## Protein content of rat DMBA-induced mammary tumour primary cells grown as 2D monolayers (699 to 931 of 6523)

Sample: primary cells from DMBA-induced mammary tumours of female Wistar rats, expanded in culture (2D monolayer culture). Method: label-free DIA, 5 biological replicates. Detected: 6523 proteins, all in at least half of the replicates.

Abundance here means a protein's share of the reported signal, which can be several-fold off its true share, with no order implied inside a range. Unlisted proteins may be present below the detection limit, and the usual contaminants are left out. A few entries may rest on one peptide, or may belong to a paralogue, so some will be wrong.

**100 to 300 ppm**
  AABR07044383.1 [A0A8J8YPS9]
  Acadl [P15650]
  Actr1a [P85515]
  Actr2 [Q5M7U6]
  Adam15 [Q9QYV0]
  Adh5 [P12711]
  Ak1 [P39069]
  Aldh18a1 [A0A8I6AAN3]
  Aldh7a1 [Q64057]
  Anp32e [Q5XIE0]
  Ap1g2 [D3ZGW2]
  Arpc4 [B2RZ72]
  Arpc5 [Q4KLF8]
  Arpp19 [Q712U5]
  Asph [A0A096MKE0]
  Atp5mk [Q9JJW3]
  Atp5po [Q06647]
  Atp6v1e1 [Q6PCU2]
  Axl [E9PSY0]
  Bax [Q63690]
  Bin1 [O08839]
  Blmh [P70645]
  Bola2-ps1 [A0A8I6B1N2]
  Btf3l4 [D4A3I4]
  Cand1 [P97536]
  Carhsp1 [Q9WU49]
  Cat [P04762]
  Cbx3 [Q5RJK5]
  Clasp1 [F1LNQ9]
  Col1a1 [P02454]
  Colgalt1 [B1H282]
  Cope [A0A8I6A9R8]
  Cpq [Q6IRK9]
  Creld2 [Q4G063]
  Crip2 [P36201]
  Cstb [P01041]
  Ctps1 [F7F0L0]
  Ctsz [Q9R1T3]
  Cyb5a [P00173]
  Dbnl [Q9JHL4]
  Dctn2 [Q6AYH5]
  Dctn4 [Q9QUR2]
  Ddx1 [Q641Y8]
  Ddx39b [Q63413]
  Ddx3x [D4ADE8]
  Dnaja2 [O35824]
  Dnajb11 [Q6TUG0]
  Dock5 [A0A8I5ZK89]
  Dpysl3 [Q62952]
  Dync1i2 [Q62871]
  Dysf [A0A8I5ZKQ3]
  Echs1 [P14604]
  Ehd2 [Q4V8H8]
  Eif3b [Q4G061]
  Eif3e [Q641X8]
  Eif3g [Q5RK09]
  Eif3i [B0BNA7]
  Eif3j [A0JPM9]
  Eif4e [P63074]
  Elavl1 [B5DF91]
  Emc6 [D4ABX9]
  Eml3 [D4A4R1]
  ENSRNOG00000064024 [A0A8I5ZU42]
  ENSRNOG00000065195 [A0A8I6AAE1]
  ENSRNOG00000068856 [A0A8I5ZWK4]
  Epb41l2 [A0A0G2K162]
  Erap1 [Q9JJ22]
  Ergic1 [F1LU48]
  Erh [B2RYQ5]
  Esd [B0BNE5]
  Etfa [P13803]
  Ewsr1 [B1WC50]
  Fam120a [D4AB03]
  Fam162a [Q4QQV3]
  Fdx1 [P24483]
  Fdxr [P56522]
  Fkbp3 [G3V6L9]
  Gaa [Q6P7A9]
  Gbe1 [A0A0G2JTB2]
  Gcn1 [F1LRI5]
  Gla [D3ZJF9]
  Glg1 [Q62638]
  Glipr2 [A0A8I5ZJ62]
  Glod4 [Q5I0D1]
  Glrx [Q9ESH6]
  Gmppb [D4A746]
  Gnb1 [P54311]
  Gng12 [G3V6P8]
  Gpx8 [D3ZPW7]
  Gspt1 [Q6AYD5]
  Gsta3/Gsta6 [P04904]
  Guk1 [A0A8I6A2B3]
  H1-5 [D3ZBN0]
  H4f3 [M0R7B4]
  Hadha [Q64428]
  Hadhb [Q60587]
  Hars1 [F1M9C9]
  Hdlbp [Q9Z1A6]
  Hnrnpa0 [F1M3H8]
  Hnrnpa3 [Q6URK4]
  Hnrnph1 [Q8VHV7]
  Hnrnpm [Q62826]
  Hnrnpr [Q566E4]
  Hypk [A0A8I6A9K9]
  Idh3a [Q99NA5]
  Inf2 [E9PT22]
  Ipo7 [D4AE96]
  Itga3 [D3ZCG9]
  Khdrbs1/Khdrbs3/Khdrbs2 [Q91V33]
  Khsrp [Q99PF5]
  Lamp2 [P17046]
  Lgals3bp [O70513]
  Lims1 [A0A8I6A6W3]
  Lrpprc [Q5SGE0]
  Lxn [Q64361]
  Lypla1 [P70470]
  Lztfl1 [Q562C6]
  Map2k1/Map2k2 [Q01986]
  Marcks [P30009]
  Mars1 [D3Z941]
  Mbnl2 [F2Z3T4]
  Mccc2 [Q5XIT9]
  Mcfd2 [Q8K5B3]
  Mios [D3Z9C0]
  Mlec [Q5FVQ4]
  Mrpl12 [D3ZXF9]
  Mtap [A0A0G2K583]
  Mthfd1l [B2GUZ3]
  Mthfd2 [D4A1Y5]
  Mvp [Q62667]
  Mx3/Mx2 [P18590]
  Myadm [Q6VBQ5]
  Myh10 [Q9JLT0]
  Naga [Q66H12]
  Nampt [Q80Z29]
  Nap1l4 [Q5U2Z3]
  Ndufv2 [P19234]
  Niban2 [B4F7E8]
  Nnt [Q5BJZ3]
  Nomo1 [A0A8I5ZY21]
  Nono [Q5FVM4]
  Nudcd2 [Q5M823]
  Nutf2 [P61972]
  Oat [P04182]
  Otub1 [B2RYG6]
  Pafah1b1 [P63004]
  Pafah1b2 [O35264]
  Pak2 [Q64303]
  Papss1 [A0A0G2K0L0]
  Parva [Q9HB97]
  Pck2 [A0A8I6AH39]
  Pcmt1 [P22062]
  Pdap1 [Q62785]
  Pdcd5 [D4ADF5]
  Pdcd6ip [Q9QZA2]
  Pdhb [P49432]
  Pea15 [Q5U318]
  Pfdn2 [B0BN18]
  Pgrmc2 [Q5XIU9]
  Pitpnb [P53812]
  Plec [P30427]
  Plod3 [Q5U367]
  Pmm2 [F7F1X7]
  Ppa1 [F7EPH4]
  Ppid [Q6DGG0]
  Prkacb/Prkaca [P68182]
  Prmt1 [Q63009]
  Prps1 [P60892]
  Prrc2a [Q6MG48]
  Psmc1 [P62193]
  Psmd1 [O88761]
  Psmd13 [B0BN93]
  Psmd2 [Q4FZT9]
  Psmd4 [O88321]
  Psmd6 [F7FGV7]
  Psmd9 [Q9WTV5]
  Psmg1 [A0A8I6A4K6]
  Psph [Q5M819]
  Pygb/Pygm [P53534]
  Rab1b [P10536]
  Raver1 [Q5XI28]
  Rbms1 [Q5PQP1]
  Rdx [Q5PQK5]
  Rexo2 [Q5U1X1]
  Rpl24 [P83732]
  Rpl26-ps9 [M0RE23]
  Rpl35a [P04646]
  Rpl36 [P39032]
  Rpl7-ps3 [Q7TP62]
  Rps26 [P62856]
  RT1-A1 [A0A0G2K1E1]
  Sars1 [Q6P799]
  Scpep1 [Q920A6]
  Sdf2l1 [D4A9Y0]
  Skic2 [A0A0G2QC02]
  Slc25a1 [P32089]
  Snrpd3 [M0R907]
  Snrpf [D4AAT4]
  Snx12 [A0A096MKE2]
  Sord [P27867]
  Sptan1 [P16086]
  Srsf1 [D4A9L2]
  Ssb [P38656]
  Ssr3 [Q08013]
  Stmn1 [P13668]
  Strap [Q5XIG8]
  Sub1 [Q63396]
  Syncrip [Q7TP47]
  Tapbp [A0A8I5ZLY7]
  Tardbp [A0A8I6GLU8]
  Tes [Q2LAP6]
  Tex264 [A0A8I5Y9A0]
  Tfg [A0A0G2K9K4]
  Tmx3 [M0R402]
  Trap1 [Q5XHZ0]
  Txndc12 [Q498E0]
  U2af2 [A0A8I6A9Y1]
  Ube2d2/Ube2d3 [P62839]
  Ube2l3 [D3Z8W5]
  Ubqln1 [Q9JJP9]
  Ubxn1 [Q499N6]
  Upp1 [F7F0D5]
  Uqcrc2 [P32551]
  Uqcrfs1 [P20788]
  Uso1 [P41542]
  Usp14 [A0A8I5ZY29]
  Usp5 [D3ZVQ0]
  Vasp [F7EWC1]
  Vdac2 [P81155]
  Vkorc1 [Q6TEK4]
  Vps35 [G3V8A5]
  Xpnpep1 [O54975]
  Yars1 [Q4KM49]